Ptger4 (Prostaglandin E2 receptor EP4 subtype) in Mus musculus

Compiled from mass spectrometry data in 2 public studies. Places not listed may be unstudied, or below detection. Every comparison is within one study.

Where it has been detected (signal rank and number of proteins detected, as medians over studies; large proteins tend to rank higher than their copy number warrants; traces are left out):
- kidney glomerulus	rank 4200 of 8800 (1 study)

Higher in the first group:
- CD3/CD28 activation for 24 h vs non-stimulated, empty vector [primary CD4+ T cells from mice transduced with an empty vector]: 4.2x (n=4)
- CD3/CD28 activation for 48 h vs non-stimulated, empty vector [primary CD4+ T cells from mice transduced with an empty vector]: 6.1x (n=4)